## Lipids in human jejunal lumen contents over an 8-hour sampling period (reversed-phase, negative mode)

Jejunal fluid from one human volunteer was collected about every 30 minutes across 8 hours while diet and acetaminophen intake were recorded. Lipid extracts were analysed by reversed-phase chromatography with negative-mode tandem mass spectrometry, which readily detects free fatty acids. In the small intestine, pancreatic lipase releases free fatty acids from dietary triglycerides.

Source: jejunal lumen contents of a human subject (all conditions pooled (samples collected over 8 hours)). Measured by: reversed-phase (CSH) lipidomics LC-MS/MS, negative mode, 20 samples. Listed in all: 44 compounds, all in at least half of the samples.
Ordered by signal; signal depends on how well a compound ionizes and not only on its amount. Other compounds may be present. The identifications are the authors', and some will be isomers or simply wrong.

Molecule	Detected in
Oleic acid	20/20
Palmitic acid	20/20
Linoleic acid	20/20
Stearic acid	20/20
Arachidonic acid	20/20
Linolenic acid	18/20
Palmitoleic acid	20/20
FA 22:6	18/20
Arachidic acid	20/20
Dihomo-gamma-linolenic acid	18/20
Margaric acid	20/20
FA 20:1	20/20
Eicosapentaenoic acid	18/20
FA 24:0	20/20
Behenic acid	20/20
Myristic acid	20/20
LPE 16:0	19/20
Pentadecylic acid	20/20
FA 22:5	18/20
FA 20:2	18/20
Cer 34:1;O2	20/20
FA 20:3	18/20
FA 26:0	20/20
Erucic acid	20/20
FA 15:1	18/20
Lauric acid	20/20
LPE 18:2	19/20
Myristoleic acid	17/20
Capric acid	20/20
FA 8:0	20/20
FA 24:1	18/20
HexCer 14:1;O2/20:0;O	16/20
FA 28:0	20/20
Cer 32:1;O2	18/20
Undecylic acid	20/20
Cer 36:1;O2	19/20
Cer 33:1;O2	18/20
Tridecylic acid	20/20
Cer 34:2;O2	17/20
Cer 42:2;O2	17/20
PC 38:3	10/20
FA 22:2	13/20
GlcCer 38:1;O2	10/20
Cer 39:1;O2	11/20

Oleic, palmitic, linoleic and stearic acid together account for most of the signal, the main fatty acids of common dietary fats, consistent with lipase action on ingested triglycerides. Polyunsaturated acids such as arachidonic, docosahexaenoic and eicosapentaenoic acid are present at lower levels, along with a few ceramides and lysophosphatidylethanolamines.